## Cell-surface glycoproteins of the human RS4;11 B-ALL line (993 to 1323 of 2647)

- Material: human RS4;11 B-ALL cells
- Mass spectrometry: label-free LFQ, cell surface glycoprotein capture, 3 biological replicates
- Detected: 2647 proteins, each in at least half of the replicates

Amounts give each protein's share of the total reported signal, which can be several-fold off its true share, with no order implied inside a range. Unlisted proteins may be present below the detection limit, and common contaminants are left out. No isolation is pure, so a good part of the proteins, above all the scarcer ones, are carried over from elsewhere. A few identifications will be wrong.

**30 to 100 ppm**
- AARS1 (Alanine--tRNA ligase, cytoplasmic) — usual location: cytoplasm and nucleus
- ABCC5 (ATP-binding cassette sub-family C member 5) — usual location: basolateral cell membrane and Golgi
- ACAD9 (Complex I assembly factor ACAD9, mitochondrial) — usual location: mitochondrion
- ACIN1 (Apoptotic chromatin condensation inducer in the nucleus) — usual location: nucleus and nucleoplasm
- ACP1 (Low molecular weight phosphotyrosine protein phosphatase) — usual location: cytoplasm
- ACTR1A (Alpha-centractin) — usual location: cytoplasm and cytoskeleton
- ACTR2 (Actin-related protein 2) — usual location: cytoplasm and cytoskeleton
- ADAM22 (Disintegrin and metalloproteinase domain-containing protein 22) — usual location: cell membrane and cell projection
- ADAM9 (Disintegrin and metalloproteinase domain-containing protein 9) — usual location: cell membrane and secreted
- ADCY7 (Adenylate cyclase type 7) — usual location: membrane
- AGPAT5 (1-acyl-sn-glycerol-3-phosphate acyltransferase epsilon) — usual location: endoplasmic reticulum and nucleus
- AIMP1 (Aminoacyl tRNA synthase complex-interacting multifunctional protein 1) — usual location: nucleus and cytoplasm
- AKAP8 (A-kinase anchor protein 8) — usual location: nucleus and nucleolus
- ALDH9A1 (4-trimethylaminobutyraldehyde dehydrogenase) — usual location: cytoplasm and cytosol
- ANKH (Mineralization regulator ANKH) — usual location: cell membrane
- ANXA11 (Annexin A11) — usual location: cytoplasm and melanosome
- AP2A1 (AP-2 complex subunit alpha-1) — usual location: cell membrane and membrane
- AP2M1 (AP-2 complex subunit mu) — usual location: cell membrane and membrane
- AP3B1 (AP-3 complex subunit beta-1) — usual location: cytoplasmic vesicle and clathrin-coated vesicle membrane
- AP3D1 (AP-3 complex subunit delta-1) — usual location: cytoplasm and Golgi
- AP3M1 (AP-3 complex subunit mu-1) — usual location: Golgi and cytoplasmic vesicle membrane
- APRT (Adenine phosphoribosyltransferase) — usual location: cytoplasm
- ARFGEF1 (Brefeldin A-inhibited guanine nucleotide-exchange protein 1) — usual location: cytoplasm and perinuclear region
- ARID1A (AT-rich interactive domain-containing protein 1A) — usual location: nucleus
- ARID2 (AT-rich interactive domain-containing protein 2) — usual location: nucleus
- ARL1 (ADP-ribosylation factor-like protein 1) — usual location: Golgi and membrane
- ARPC4 (Actin-related protein 2/3 complex subunit 4) — usual location: cytoplasm and cytoskeleton
- ASAH1 (Acid ceramidase) — usual location: lysosome and secreted
- ATAD2 (ATPase family AAA domain-containing protein 2) — usual location: nucleus
- ATAD3B (ATPase family AAA domain-containing protein 3B) — usual location: mitochondrion
- ATG9A (Autophagy-related protein 9A) — usual location: preautophagosomal structure membrane and cytoplasmic vesicle
- ATIC (Bifunctional purine biosynthesis protein ATIC) — usual location: cytoplasm and cytosol
- ATP5PD (ATP synthase peripheral stalk subunit d, mitochondrial) — usual location: mitochondrion
- ATP6V0A2 (V-type proton ATPase 116 kDa subunit a 2) — usual location: cell membrane and endosome membrane
- ATXN10 (Ataxin-10) — usual location: cytoplasm and perinuclear region
- AURKB (Aurora kinase B) — usual location: nucleus and chromosome
- BCS1L (Mitochondrial chaperone BCS1) — usual location: mitochondrion
- BLTP1 (Bridge-like lipid transfer protein family member 1) — usual location: cell membrane and endoplasmic reticulum
- BST1 (ADP-ribosyl cyclase/cyclic ADP-ribose hydrolase 2) — usual location: cell membrane
- BST2 (Bone marrow stromal antigen 2) — usual location: Golgi and cell membrane
- BTAF1 (TATA-binding protein-associated factor 172) — usual location: nucleus
- CALU (Calumenin) — usual location: endoplasmic reticulum and Golgi
- CAPZA1 (F-actin-capping protein subunit alpha-1) — usual location: cytoplasm and cytoskeleton
- CAPZB (F-actin-capping protein subunit beta) — usual location: cytoplasm and cytoskeleton
- CCDC51 (Mitochondrial potassium channel) — usual location: mitochondrion
- CD40 (Tumor necrosis factor receptor superfamily member 5) — usual location: cell membrane and secreted
- CD63 (CD63 antigen) — usual location: cell membrane and lysosome
- CD79A (B-cell antigen receptor complex-associated protein alpha chain) — usual location: cell membrane
- CD79B (B-cell antigen receptor complex-associated protein beta chain) — usual location: cell membrane
- CD84 (SLAM family member 5) — usual location: cell membrane
- CDC42 (Cell division control protein 42 homolog) — usual location: cell membrane and cytoplasm
- COMT (Catechol O-methyltransferase) — usual location: cytoplasm and cell membrane
- COPG2 (Coatomer subunit gamma-2) — usual location: cytoplasm and cytosol
- CPNE1 (Copine-1) — usual location: nucleus and cytoplasm
- CTBP2 (C-terminal-binding protein 2) — usual location: nucleus and synapse
- CTSD (Cathepsin D) — usual location: lysosome and melanosome
- CYBC1 (Cytochrome b-245 chaperone 1) — usual location: endoplasmic reticulum
- CYFIP1 (Cytoplasmic FMR1-interacting protein 1) — usual location: cytoplasm and perinuclear region
- DAGLB (Diacylglycerol lipase-beta) — usual location: cell membrane
- DBN1 (Drebrin) — usual location: cytoplasm and cell projection
- DCK (Deoxycytidine kinase) — usual location: nucleus
- DDB1 (DNA damage-binding protein 1) — usual location: cytoplasm and nucleus
- DDX10 (Probable ATP-dependent RNA helicase DDX10) — usual location: cytoplasm and nucleus
- DDX20 (Probable ATP-dependent RNA helicase DDX20) — usual location: cytoplasm and nucleus
- DDX41 (Probable ATP-dependent RNA helicase DDX41) — usual location: nucleus and cytoplasm
- DDX47 (Probable ATP-dependent RNA helicase DDX47) — usual location: nucleus and nucleolus
- DDX50 (ATP-dependent RNA helicase DDX50) — usual location: nucleus and nucleolus
- DDX52 (Probable ATP-dependent RNA helicase DDX52) — usual location: nucleus and nucleolus
- DEK (Protein DEK) — usual location: nucleus
- DHCR7 (7-dehydrocholesterol reductase) — usual location: endoplasmic reticulum
- DNAAF5 (Dynein axonemal assembly factor 5) — usual location: cytoplasm and dynein axonemal particle
- DNAJA2 (DnaJ homolog subfamily A member 2) — usual location: membrane
- DNAJC11 (DnaJ homolog subfamily C member 11) — usual location: mitochondrion
- DPM1 (Dolichol-phosphate mannosyltransferase subunit 1) — usual location: endoplasmic reticulum
- DPYSL2 (Dihydropyrimidinase-related protein 2) — usual location: cytoplasm and cytosol
- ECE1 (Endothelin-converting enzyme 1) — usual location: cell membrane
- ECHDC1 (Ethylmalonyl-CoA decarboxylase) — usual location: cytoplasm and cytosol
- ECHS1 (Enoyl-CoA hydratase, mitochondrial) — usual location: mitochondrion
- ECPAS (Proteasome adapter and scaffold protein ECM29) — usual location: endoplasmic reticulum and endosome
- EDC4 (Enhancer of mRNA-decapping protein 4) — usual location: cytoplasm and p-body
- EEF1B2 (Elongation factor 1-beta)
- EHD1 (EH domain-containing protein 1) — usual location: recycling endosome membrane and early endosome membrane
- EIF2S3/EIF2S3B (Eukaryotic translation initiation factor 2 subunit 3) — usual location: cytoplasm and cytosol
- EIF3G (Eukaryotic translation initiation factor 3 subunit G) — usual location: cytoplasm and nucleus
- ELOC (Elongin-C) — usual location: nucleus
- ENPP1 (Ectonucleotide pyrophosphatase/phosphodiesterase family member 1) — usual location: cell membrane and basolateral cell membrane
- EPB41 (Protein 4.1) — usual location: cytoplasm and cytoskeleton
- EPHB3 (Ephrin type-B receptor 3) — usual location: cell membrane and cell projection
- ERH (Enhancer of rudimentary homolog) — usual location: nucleus
- ERLIN1 (Erlin-1) — usual location: endoplasmic reticulum
- ERO1A (ERO1-like protein alpha) — usual location: endoplasmic reticulum and Golgi
- ERP29 (Endoplasmic reticulum resident protein 29) — usual location: endoplasmic reticulum and melanosome
- ERP44 (Endoplasmic reticulum resident protein 44) — usual location: endoplasmic reticulum
- ERVH48-1 (Suppressyn) — usual location: secreted
- ETFB (Electron transfer flavoprotein subunit beta) — usual location: mitochondrion
- FASTKD5 (FAST kinase domain-containing protein 5, mitochondrial) — usual location: mitochondrion
- FH (Fumarate hydratase, mitochondrial) — usual location: mitochondrion and cytoplasm
- FIBP (Acidic fibroblast growth factor intracellular-binding protein) — usual location: nucleus and endomembrane system
- FXR1 (RNA-binding protein FXR1) — usual location: cytoplasm and cytoplasmic ribonucleoprotein granule
- G3BP1 (Ras GTPase-activating protein-binding protein 1) — usual location: cytoplasm and cytosol
- G3BP2 (Ras GTPase-activating protein-binding protein 2) — usual location: cytoplasm and stress granule
- G6PD (Glucose-6-phosphate 1-dehydrogenase) — usual location: cytoplasm and cytosol
- GATAD2B (Transcriptional repressor p66-beta) — usual location: nucleus and chromosome
- GFM1 (Elongation factor G, mitochondrial) — usual location: mitochondrion
- GMPS (GMP synthase [glutamine-hydrolyzing]) — usual location: cytoplasm and cytosol
- GNA13 (Guanine nucleotide-binding protein subunit alpha-13) — usual location: cell membrane and melanosome
- GNAI3 (Guanine nucleotide-binding protein G(i) subunit alpha-3) — usual location: cytoplasm and cell membrane
- GNB2 (Guanine nucleotide-binding protein G(I)/G(S)/G(T) subunit beta-2) — usual location: cytoplasm and perinuclear region
- GOLM1 (Golgi membrane protein 1) — usual location: Golgi
- GPC2 (Glypican-2) — usual location: cell membrane and secreted
- GRWD1 (Glutamate-rich WD repeat-containing protein 1) — usual location: nucleus and nucleolus
- HDHD5 (Haloacid dehalogenase-like hydrolase domain-containing 5)
- HM13 (Signal peptide peptidase) — usual location: endoplasmic reticulum and membrane
- HMOX2 (Heme oxygenase 2) — usual location: microsome membrane and endoplasmic reticulum
- HNRNPAB (Heterogeneous nuclear ribonucleoprotein A/B) — usual location: nucleus and cytoplasm
- HNRNPH3 (Heterogeneous nuclear ribonucleoprotein H3) — usual location: nucleus
- HS2ST1 (Heparan sulfate 2-O-sulfotransferase 1) — usual location: Golgi
- HSDL2 (Hydroxysteroid dehydrogenase-like protein 2) — usual location: peroxisome and mitochondrion
- ICOSLG (ICOS ligand) — usual location: cell membrane
- IDH3A (Isocitrate dehydrogenase [NAD] subunit alpha, mitochondrial) — usual location: mitochondrion
- IFNGR1 (Interferon gamma receptor 1) — usual location: cell membrane
- INTS7 (Integrator complex subunit 7) — usual location: nucleus and chromosome
- ITGA2 (Integrin alpha-2) — usual location: membrane
- ITGA8 (Integrin alpha-8) — usual location: membrane and cell membrane
- ITGB2 (Integrin beta-2) — usual location: cell membrane and membrane raft
- KAT7 (Histone acetyltransferase KAT7) — usual location: nucleus and chromosome
- KCNJ2 (Inward rectifier potassium channel 2) — usual location: cell membrane and sarcolemma
- KIF22 (Kinesin-like protein KIF22) — usual location: nucleus and cytoplasm
- KIF2A (Kinesin-like protein KIF2A) — usual location: cytoplasm and cytoskeleton
- KTN1 (Kinectin) — usual location: endoplasmic reticulum
- LAP3 (Cytosol aminopeptidase) — usual location: cytoplasm
- LARP1 (La-related protein 1) — usual location: cytoplasm and cytoplasmic granule
- LARS2 (Leucine--tRNA ligase, mitochondrial) — usual location: mitochondrion
- LDLR (Low-density lipoprotein receptor) — usual location: cell membrane and membrane
- LETM1 (Mitochondrial proton/calcium exchanger protein) — usual location: mitochondrion
- LGALS1 (Galectin-1) — usual location: secreted and extracellular space
- LGALS3BP (Galectin-3-binding protein) — usual location: secreted and extracellular space
- LGALS7 (Galectin-7) — usual location: cytoplasm and nucleus
- LIG3 (DNA ligase 3) — usual location: mitochondrion and nucleus
- LILRB1 (Leukocyte immunoglobulin-like receptor subfamily B member 1) — usual location: cell membrane and secreted
- LRIG1 (Leucine-rich repeats and immunoglobulin-like domains protein 1) — usual location: cell membrane
- LUC7L3 (Luc7-like protein 3) — usual location: nucleus
- LY9 (T-lymphocyte surface antigen Ly-9) — usual location: membrane and cell membrane
- LYN (Tyrosine-protein kinase Lyn) — usual location: cell membrane and nucleus
- MAIP1 (m-AAA protease-interacting protein 1, mitochondrial) — usual location: mitochondrion
- MAP4K4 (Mitogen-activated protein kinase kinase kinase kinase 4) — usual location: cytoplasm
- MBOAT7 (Membrane-bound acylglycerophosphatidylinositol O-acyltransferase MBOAT7) — usual location: endoplasmic reticulum
- MDN1 (Midasin) — usual location: nucleus and nucleolus
- MERTK (Tyrosine-protein kinase Mer) — usual location: cell membrane
- MGRN1 (E3 ubiquitin-protein ligase MGRN1) — usual location: early endosome and cytoplasm
- MILR1 (Allergin-1) — usual location: cell membrane
- MOGS (Mannosyl-oligosaccharide glucosidase) — usual location: endoplasmic reticulum
- MRC2 (C-type mannose receptor 2) — usual location: membrane
- MRPL16 (Large ribosomal subunit protein uL16m) — usual location: mitochondrion
- MRPL19 (Large ribosomal subunit protein bL19m) — usual location: mitochondrion
- MRPL21 (Large ribosomal subunit protein bL21m) — usual location: mitochondrion
- MRPL22 (Large ribosomal subunit protein uL22m) — usual location: mitochondrion
- MRPL24 (Large ribosomal subunit protein uL24m) — usual location: mitochondrion
- MRPL3 (Large ribosomal subunit protein uL3m) — usual location: mitochondrion
- MRPL39 (Large ribosomal subunit protein mL39) — usual location: mitochondrion
- MRPL43 (Large ribosomal subunit protein mL43) — usual location: mitochondrion
- MRPL47 (Large ribosomal subunit protein uL29m) — usual location: mitochondrion
- MRPL50 (Large ribosomal subunit protein mL50) — usual location: mitochondrion
- MRPS12 (Small ribosomal subunit protein uS12m) — usual location: mitochondrion
- MRPS17 (Small ribosomal subunit protein uS17m) — usual location: mitochondrion
- MRPS18B (Small ribosomal subunit protein mS40) — usual location: mitochondrion
- MRPS2 (Small ribosomal subunit protein uS2m) — usual location: mitochondrion
- MRPS24 (Small ribosomal subunit protein uS3m) — usual location: mitochondrion
- MRPS27 (Small ribosomal subunit protein mS27) — usual location: cytoplasm and mitochondrion
- MRPS31 (Small ribosomal subunit protein mS31) — usual location: mitochondrion
- MT1X/MT2A/MT1G/… (Metallothionein-1X)
- MTA1 (Metastasis-associated protein MTA1) — usual location: nucleus and cytoplasm
- MTDH (Protein LYRIC) — usual location: endoplasmic reticulum and nucleus
- MYORG (Myogenesis-regulating glycosidase) — usual location: nucleus and endoplasmic reticulum
- NARS1 (Asparagine--tRNA ligase, cytoplasmic) — usual location: cytoplasm
- NASP (Nuclear autoantigenic sperm protein) — usual location: cytoplasm and nucleus
- NCAPG (Condensin complex subunit 3) — usual location: nucleus and cytoplasm
- NCBP1 (Nuclear cap-binding protein subunit 1) — usual location: nucleus and cytoplasm
- NDUFA6 (NADH dehydrogenase [ubiquinone] 1 alpha subcomplex subunit 6) — usual location: mitochondrion
- NDUFB10 (NADH dehydrogenase [ubiquinone] 1 beta subcomplex subunit 10) — usual location: mitochondrion
- NDUFB11 (NADH dehydrogenase [ubiquinone] 1 beta subcomplex subunit 11, mitochondrial) — usual location: mitochondrion
- NDUFB9 (NADH dehydrogenase [ubiquinone] 1 beta subcomplex subunit 9) — usual location: mitochondrion
- NDUFS7 (NADH dehydrogenase [ubiquinone] iron-sulfur protein 7, mitochondrial) — usual location: mitochondrion
- NDUFS8 (NADH dehydrogenase [ubiquinone] iron-sulfur protein 8, mitochondrial) — usual location: mitochondrion
- NDUFV2 (NADH dehydrogenase [ubiquinone] flavoprotein 2, mitochondrial) — usual location: mitochondrion
- NGFR (Tumor necrosis factor receptor superfamily member 16) — usual location: cell membrane and cytoplasm
- NHP2 (H/ACA ribonucleoprotein complex subunit 2) — usual location: nucleus and nucleolus
- NIPBL (Nipped-B-like protein) — usual location: nucleus and chromosome
- NKRF (NF-kappa-B-repressing factor) — usual location: nucleus and nucleolus
- NRAS/HRAS (GTPase NRas) — usual location: cell membrane and Golgi
- NSF (Vesicle-fusing ATPase) — usual location: cytoplasm
- NUCB2 (Nucleobindin-2) — usual location: Golgi and membrane
- NUDT21 (Cleavage and polyadenylation specificity factor subunit 5) — usual location: nucleus and cytoplasm
- OAT (Ornithine aminotransferase, mitochondrial) — usual location: mitochondrion
- ORAI1 (Calcium release-activated calcium channel protein 1) — usual location: cell membrane and basolateral cell membrane
- PA2G4 (Proliferation-associated protein 2G4) — usual location: cytoplasm and nucleus
- PABPC4 (Polyadenylate-binding protein 4) — usual location: cytoplasm
- PDHX (Pyruvate dehydrogenase protein X component, mitochondrial) — usual location: mitochondrion
- PDLIM1 (PDZ and LIM domain protein 1) — usual location: cytoplasm and cytoskeleton
- PGD (6-phosphogluconate dehydrogenase, decarboxylating) — usual location: cytoplasm
- PI16 (Peptidase inhibitor 16) — usual location: secreted
- PIGK (GPI-anchor transamidase) — usual location: endoplasmic reticulum
- POLD1 (DNA polymerase delta catalytic subunit) — usual location: nucleus
- POLR1A (DNA-directed RNA polymerase I subunit RPA1) — usual location: nucleus and nucleolus
- POLR2A (DNA-directed RNA polymerase II subunit RPB1) — usual location: nucleus and cytoplasm
- POP1 (Ribonucleases P/MRP protein subunit POP1) — usual location: nucleus and nucleolus
- PPIB (Peptidyl-prolyl cis-trans isomerase B) — usual location: virion and endoplasmic reticulum
- PPIG (Peptidyl-prolyl cis-trans isomerase G) — usual location: nucleus
- PPP1CC (Serine/threonine-protein phosphatase PP1-gamma catalytic subunit) — usual location: cytoplasm and nucleus
- PPP2R2A (Serine/threonine-protein phosphatase 2A 55 kDa regulatory subunit B alpha isoform)
- PRDX6 (Peroxiredoxin-6) — usual location: cytoplasm and lysosome
- PSAP (Prosaposin) — usual location: lysosome and secreted
- PSMD11 (26S proteasome non-ATPase regulatory subunit 11) — usual location: nucleus and cytoplasm
- PSMD13 (26S proteasome non-ATPase regulatory subunit 13)
- PSMD6 (26S proteasome non-ATPase regulatory subunit 6)
- PTPN1 (Tyrosine-protein phosphatase non-receptor type 1) — usual location: endoplasmic reticulum
- PTTG1IP (Pituitary tumor-transforming gene 1 protein-interacting protein) — usual location: membrane and cytoplasm
- PVR (Poliovirus receptor) — usual location: cell membrane and secreted
- PYCR1 (Pyrroline-5-carboxylate reductase 1, mitochondrial) — usual location: mitochondrion
- PYCR2 (Pyrroline-5-carboxylate reductase 2) — usual location: cytoplasm and mitochondrion
- QSOX2 (Sulfhydryl oxidase 2) — usual location: membrane and secreted
- RAB21 (Ras-related protein Rab-21) — usual location: endoplasmic reticulum and Golgi
- RAB34 (Ras-related protein Rab-34) — usual location: cytoplasm and Golgi
- RAB5C (Ras-related protein Rab-5C) — usual location: cell membrane and early endosome membrane
- RANBP1 (Ran-specific GTPase-activating protein)
- RBM15 (RNA-binding protein 15) — usual location: nucleus and nucleoplasm
- RBMX/RBMXL1 (RNA-binding motif protein, X chromosome) — usual location: nucleus
- RCN1 (Reticulocalbin-1) — usual location: endoplasmic reticulum
- RFC2 (Replication factor C subunit 2) — usual location: nucleus
- RFC3 (Replication factor C subunit 3) — usual location: nucleus
- RFC4 (Replication factor C subunit 4) — usual location: nucleus
- RFTN1 (Raftlin) — usual location: cell membrane and cytoplasm
- RGMA (Repulsive guidance molecule A) — usual location: cell membrane
- RHOG (Rho-related GTP-binding protein RhoG) — usual location: cell membrane
- RHOT2 (Mitochondrial Rho GTPase 2) — usual location: mitochondrion
- RNF149 (E3 ubiquitin-protein ligase RNF149) — usual location: membrane
- RNF213 (E3 ubiquitin-protein ligase RNF213) — usual location: cytoplasm and cytosol
- RO60 (RNA-binding protein RO60) — usual location: cytoplasm
- RPL23A (Large ribosomal subunit protein uL23) — usual location: cytoplasm and nucleus
- RPL31 (Large ribosomal subunit protein eL31) — usual location: cytoplasm
- RPL35 (Large ribosomal subunit protein uL29) — usual location: cytoplasm
- RPS10/RPS10P5 (Small ribosomal subunit protein eS10) — usual location: cytoplasm and nucleus
- RPS25 (Small ribosomal subunit protein eS25) — usual location: cytoplasm
- RTN4 (Reticulon-4) — usual location: endoplasmic reticulum and cell membrane
- RTN4R (Reticulon-4 receptor) — usual location: cell membrane and membrane raft
- SAMM50 (Sorting and assembly machinery component 50 homolog) — usual location: mitochondrion and cytoplasm
- SCAMP3 (Secretory carrier-associated membrane protein 3) — usual location: membrane
- SCCPDH (Saccharopine dehydrogenase-like oxidoreductase)
- SCP2 (Sterol carrier protein 2) — usual location: peroxisome and cytoplasm
- SDC2 (Syndecan-2) — usual location: membrane
- SDF2 (Stromal cell-derived factor 2) — usual location: secreted
- SEC11A (Signal peptidase complex catalytic subunit SEC11A) — usual location: endoplasmic reticulum
- SEC63 (Translocation protein SEC63 homolog) — usual location: endoplasmic reticulum
- SEL1L (Protein sel-1 homolog 1) — usual location: endoplasmic reticulum
- SEMA4B (Semaphorin-4B) — usual location: membrane
- SENP3 (Sentrin-specific protease 3) — usual location: nucleus and nucleolus
- SERBP1 (SERPINE1 mRNA-binding protein 1) — usual location: cytoplasm and nucleus
- SERINC3 (Serine incorporator 3) — usual location: cell membrane and Golgi
- SF3A3 (Splicing factor 3A subunit 3) — usual location: nucleus
- SFN (14-3-3 protein sigma) — usual location: cytoplasm and nucleus
- SFXN3 (Sideroflexin-3) — usual location: mitochondrion
- SFXN4 (Sideroflexin-4) — usual location: mitochondrion
- SIN3A (Paired amphipathic helix protein Sin3a) — usual location: nucleus and nucleolus
- SIRPA (Tyrosine-protein phosphatase non-receptor type substrate 1) — usual location: membrane
- SLC25A19 (Mitochondrial thiamine pyrophosphate carrier) — usual location: mitochondrion
- SLC25A22 (Mitochondrial glutamate carrier 1) — usual location: mitochondrion
- SLC25A24 (Mitochondrial adenyl nucleotide antiporter SLC25A24) — usual location: mitochondrion
- SLC2A3 (Solute carrier family 2, facilitated glucose transporter member 3) — usual location: cell membrane and perikaryon
- SLC39A8 (Metal cation symporter ZIP8) — usual location: cell membrane and lysosome
- SLC8A1 (Sodium/calcium exchanger 1) — usual location: cell membrane
- SLFN11 (Schlafen family member 11) — usual location: nucleus and chromosome
- SMARCC2 (SWI/SNF complex subunit SMARCC2) — usual location: nucleus
- SNRNP40 (U5 small nuclear ribonucleoprotein 40 kDa protein) — usual location: nucleus
- SNRPA (U1 small nuclear ribonucleoprotein A) — usual location: nucleus
- SNRPA1 (U2 small nuclear ribonucleoprotein A') — usual location: nucleus
- SNRPG/SNRPGP15 (Small nuclear ribonucleoprotein G) — usual location: cytoplasm and cytosol
- SNU13 (NHP2-like protein 1) — usual location: nucleus and nucleolus
- SPCS3 (Signal peptidase complex subunit 3) — usual location: endoplasmic reticulum
- SPPL2A (Signal peptide peptidase-like 2A) — usual location: late endosome membrane and lysosome
- SPPL2B (Signal peptide peptidase-like 2B) — usual location: cell membrane and Golgi
- SPTLC1 (Serine palmitoyltransferase 1) — usual location: endoplasmic reticulum
- SRM (Spermidine synthase)
- SRP72 (Signal recognition particle subunit SRP72) — usual location: cytoplasm and endoplasmic reticulum
- SRP9 (Signal recognition particle 9 kDa protein) — usual location: cytoplasm
- SRPRB (Signal recognition particle receptor subunit beta) — usual location: endoplasmic reticulum
- SRSF6 (Serine/arginine-rich splicing factor 6) — usual location: nucleus
- STAG2 (Cohesin subunit SA-2) — usual location: nucleus and chromosome
- STIP1 (Stress-induced-phosphoprotein 1) — usual location: cytoplasm and nucleus
- SUCLG1 (Succinate--CoA ligase [ADP/GDP-forming] subunit alpha, mitochondrial) — usual location: mitochondrion
- SUPT5H (Transcription elongation factor SPT5) — usual location: nucleus
- SV2A (Synaptic vesicle glycoprotein 2A) — usual location: presynapse and cytoplasmic vesicle
- TAMM41 (Phosphatidate cytidylyltransferase, mitochondrial) — usual location: mitochondrion
- TAP2 (Antigen peptide transporter 2) — usual location: endoplasmic reticulum
- TARDBP (TAR DNA-binding protein 43) — usual location: nucleus and cytoplasm
- TARS1 (Threonine--tRNA ligase 1, cytoplasmic) — usual location: cytoplasm
- TARS2 (Threonine--tRNA ligase, mitochondrial) — usual location: mitochondrion
- TCL1A (T-cell leukemia/lymphoma protein 1A) — usual location: cytoplasm and nucleus
- TENM4 (Teneurin-4) — usual location: cell membrane and cell projection
- TGFBR2 (TGF-beta receptor type-2) — usual location: cell membrane and membrane raft
- TIMM23/TIMM23B (Mitochondrial import inner membrane translocase subunit Tim23) — usual location: mitochondrion
- TIMM50 (Mitochondrial import inner membrane translocase subunit TIM50) — usual location: mitochondrion and nucleus
- TM2D2 (TM2 domain-containing protein 2) — usual location: membrane
- TMED2 (Transmembrane emp24 domain-containing protein 2) — usual location: cytoplasmic vesicle membrane and cytoplasmic vesicle
- TMEM87A (Transmembrane protein 87A) — usual location: cell membrane and Golgi
- TMX4 (Thioredoxin-related transmembrane protein 4) — usual location: nucleus and endoplasmic reticulum
- TNFRSF10D (Tumor necrosis factor receptor superfamily member 10D) — usual location: membrane
- TNFRSF13C (Tumor necrosis factor receptor superfamily member 13C) — usual location: membrane
- TNPO3 (Transportin-3) — usual location: nucleus and cytoplasm
- TOMM22 (Mitochondrial import receptor subunit TOM22 homolog) — usual location: mitochondrion
- TPM4 (Tropomyosin alpha-4 chain) — usual location: cytoplasm and cytoskeleton
- TPP2 (Tripeptidyl-peptidase 2) — usual location: cytoplasm and nucleus
- TRA2B (Transformer-2 protein homolog beta) — usual location: nucleus
- TSPAN13 (Tetraspanin-13) — usual location: membrane
- TTYH3 (Protein tweety homolog 3) — usual location: cell membrane
- TUBGCP2 (Gamma-tubulin complex component 2) — usual location: cytoplasm and cytoskeleton
- UBR5 (E3 ubiquitin-protein ligase UBR5) — usual location: nucleus and cytoplasm
- UMPS (Uridine 5'-monophosphate synthase)
- UTP6 (U3 small nucleolar RNA-associated protein 6 homolog) — usual location: nucleus and nucleolus
- VIRMA (Protein virilizer homolog) — usual location: nucleus and nucleoplasm
- VPS4B (Vacuolar protein sorting-associated protein 4B) — usual location: late endosome membrane
- WAPL (Wings apart-like protein homolog) — usual location: nucleus and chromosome
- XRN2 (5'-3' exoribonuclease 2) — usual location: nucleus and nucleolus
- YARS1 (Tyrosine--tRNA ligase, cytoplasmic) — usual location: cytoplasm and nucleus
- YWHAG (14-3-3 protein gamma) — usual location: cytoplasm and cytosol
- YY1 (Transcriptional repressor protein YY1) — usual location: nucleus
- ZC3H18 (Zinc finger CCCH domain-containing protein 18) — usual location: nucleus
- ZC3HAV1 (Zinc finger CCCH-type antiviral protein 1) — usual location: cytoplasm and nucleus
- ZFR (Zinc finger RNA-binding protein) — usual location: nucleus and cytoplasm
- ZMYM3 (Zinc finger MYM-type protein 3) — usual location: nucleus
- ZNF574 (Zinc finger protein 574) — usual location: nucleus
- ZW10 (Centromere/kinetochore protein zw10 homolog) — usual location: cytoplasm and endoplasmic reticulum